eif-3.I Eukaryotic translation initiation factor 3 subunit I, Caenorhabditis elegans

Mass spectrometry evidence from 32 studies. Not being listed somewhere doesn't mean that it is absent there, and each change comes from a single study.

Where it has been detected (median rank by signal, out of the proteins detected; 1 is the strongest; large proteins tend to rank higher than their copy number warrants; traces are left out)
L4 larva; #500 of 3800 (2 studies, 400 to 600)
whole animal; #570 of 4700 (4 studies, 290 to 870)
gonad; #470 of 2500 (1 study)
whole body; #710 of 5100 (9 studies, middle half 600 to 780)
embryo; #450 of 1900 (1 study)
larva; #600 of 3300 (1 study)
gravid adult; #620 of 3400 (1 study)
whole organism; #820 of 4100 (6 studies, 320 to 1100)
young adult; #1000 of 4900 (3 studies, 550 to 1300)
adult worm; #720 of 2100 (1 study)
dauer larva; #970 of 3100 (1 study)
intestine; #830 of 2100 (1 study)
whole worm; #770 of 1400 (1 study)

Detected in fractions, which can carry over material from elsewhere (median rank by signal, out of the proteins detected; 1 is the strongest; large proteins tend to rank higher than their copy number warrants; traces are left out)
L4 larva, mitochondria; #220 of 5900 (1 study)
whole-animal lysate, insoluble fraction; #390 of 2700 (1 study)
whole animal, insoluble fraction; #480 of 3900 (1 study)
whole-animal lysate, soluble fraction; #1000 of 4000 (1 study)

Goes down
adult day 5 vs adult day 1 — single whole adult Caenorhabditis elegans worms — 1.7-fold (n=11)
day 6 vs day 0, wild type — insoluble protein aggregates from Caenorhabditis elegans — 1.6-fold (n=3)

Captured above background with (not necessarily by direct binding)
ENDU-2::EGFP pull-down vs control pull-down — anti-GFP immunoprecipitates from Caenorhabditis elegans animals — quantified only in ENDU-2 IP (n=2)

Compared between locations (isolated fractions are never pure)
gonad vs intestine, single-worm tissue — Caenorhabditis elegans — 2-fold higher (n=6)
gonad vs intestine, tissue pooled from five worms — Caenorhabditis elegans — 1.5-fold higher (n=4)
gonad vs intestine — Caenorhabditis elegans — 3-fold higher (n=3)